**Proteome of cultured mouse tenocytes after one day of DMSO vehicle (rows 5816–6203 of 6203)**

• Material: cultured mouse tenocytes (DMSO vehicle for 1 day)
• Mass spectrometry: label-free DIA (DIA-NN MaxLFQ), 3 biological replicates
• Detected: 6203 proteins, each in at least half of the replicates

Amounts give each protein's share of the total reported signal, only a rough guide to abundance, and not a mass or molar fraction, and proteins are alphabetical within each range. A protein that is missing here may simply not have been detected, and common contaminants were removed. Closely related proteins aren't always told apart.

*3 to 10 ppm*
Aagab; Abcb1a; Abhd2; Ablim1; Acot1; Actr5; Adgra2; Ajuba; Akap5; Aldh3b1; Alg1; Alg14; Angptl7; Ankrd27; Ap4m1; Apbb1.
Arhgap28; Arl2bp; Arrb2; Arrdc1; Ash1l; Asxl2; Atf6; Atg2a; Atg4c; Atrip; Atxn3; Bap1; Bcas2; Bclaf3; Bdnf; Bmi1.
Bnip3; Bola1; Borcs6; Braf; Brat1; C1galt1; C9orf72; Casp9; Castor2; Ccdc59; Ccnd2; Ccne1; Ccser2; Cdc37l1; Cdc42bpg; Cdc42ep1.
Cdca2; Cdca5; Cdk10; Cenpb; Cenpq; Cep97; Cfap410; Chd1l; Chek1; Cibar1; Clcn7; Cops8; Cox17; Cpeb4; Cstf2t; Ctdsp2.
Ctu1; Cyba; Cyria; Ddx59; Dennd2a; Dgka; Dgkq; Dhdds; Dhrs13; Dhx32; Dkk2; Dnajc15; Dnase1l1; Dnmt3a; Dync2i2; Dzip1l.
Ebag9; Echdc2; Errfi1; Evc2; Fam110c; Fam118b; Fam185a; Fam83d; Fbf1; Fbxl17; Fbxo42; Fgd1; Fhip1b; Flcn; Fuca2; Gins1.
Glcci1; Glrx5; Gmcl1; Gnptg; Gpatch4; Gpm6b; Gpnmb; Gpr180; Gtpbp3; Hace1; Hacl1; Haus1; Hdac5; Hebp1; Heg1; Hgd.
Hira; Hirip3; Hivep2; Hmgcr; Hoxa11; Hpd; Iba57; Ice1; Ift27; Il1r1; Ing3; Inpp4a; Iqce; Iqsec2; Itpk1; Itpr2.
Jak2; Jmjd1c; Kbtbd4; Kdm1b; Kdm4b; Klc3; Klf13; Klf3; Klhl20; Klra4; Kmt2a; Knl1; Leng1; Lin54; Lmbrd2; Lpin3.
Lrba; Lrrc32; Lysmd1; Maf1; Manbal; Map2k5; Mapda; Mark1; Mettl15; Mindy2; Mmadhc; Mmtag2; Mocs1; Mrgbp; Msantd2; Msl1.
Mthfsd; Ncoa3; Ncoa6; Nek1; Nlgn4l; Noct; Nol12; Npr3; Nrf1; Nubp1; Nudt16; Ovca2; Pars2; Pask; Pcif1; Pdcd2l.
Pdgfd; Pex6; Pi4k2b; Pigb; Plat; Plcl1; Pld2; Polr2d; Pop5; Pop7; Prkar1b; Prorsd1; Prxl2c; Ptdss1; Ptov1; Ptpn21.
Ptpre; Pus7l; Pwwp3a; Q8R3Y5 (Uncharacterized protein C19orf47 homolog); Q922M7 (Ashwin); Rab3ip; Rab40c; Rad1; Rad51ap1; Rad9a; Rai1; Rbfa; Rbl1; Rc3h2; Rere; Retreg1.
Retreg3; Rflnb; Rgp1; Rgs12; Rhbdf1; Rhobtb3; Rif1; Riox1; Rnf25; Rnf34; Rnf6; Rpap2; Rpgrip1l; Rrm2b; Rrp36; Rtkn.
Sanbr; Scaf1; Scly; Sdr39u1; Sec11c; Sema3b; Sema4b; Sema7a; Senp6; Sesn3; Shroom1; Shroom4; Siah1b; Slc2a3; Slc38a7; Slc66a3.
Slc7a6; Smad1; Smap; Smarcd3; Smurf1; Smyd4; Snai1; Socs6; Sp2; Spag5; Spon2; Spred1; Srebf2; Stard4; Stx3; Sulf2.
Surf2; Syde1; Syk; Sync; Taf1; Taf6; Tbc1d20; Tent2; Tfb2m; Tg; Thnsl1; Tiam2; Timm9; Tmcc1; Tmco3; Tmem176a.
Tnfaip1; Tnfrsf1b; Tomm22; Tpcn1; Traf3; Trim26; Trim35; Txndc15; Txndc16; Tyk2; Ube2j2; Ube2q2; Ubl7; Uimc1; Uqcc5; Usp30.
Vangl1; Vav2; Vcpkmt; Washc3; Wdr53; Wdr62; Wdr83; Wwox; Yeats2; Yipf1; Zfhx4; Zfp91; Zhx3; Zmym3; Znf22; Znf451.
Znf668.

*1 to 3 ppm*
Ackr3; Adamts1; Amot; Apc; Aptx; Arhgap11a; Cacul1; Cbx6; Cenpc; Cflar; Cnot6l; Crls1; Dhrs11; Dock4; Ephx2; Fancd2; Fchsd1; Foxo3; Foxp4; Fpgs; Fv1; Fzr1; Ganc; Gas2l1.
Gli2; Gon4l; Gramd1a; Gtf2h1; Hint3; Igsf3; Ing2; Katnbl1; Kdm6a; Klf4; Ldb1; Lmcd1; Loxl2; Lrif1; Lrp10; Marf1; Marveld1; Mblac2; Med25; Mpg; Myl3; Nacad; Ndel1; Nrde2.
Ophn1; Osbpl6; Papolg; Parp9; Pkp4; Pole; Prodh; Ralgapa2; Rb1; Retreg2; Rmdn2; Rnaset2a/Rnaset2b; Rnf170; Rsrp1; Setx; Sh3rf1; Slc67a1; Sppl3; Supt7l; Taf8; Tcf4; Timm29; Tnrc6c; Tprn.
Trim65; Trpv2; Ttf1; Unc119; Usp1; Usp33; Wdr24; Zfyve26; Znf260; Znf787.

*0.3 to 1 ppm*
Arid4a.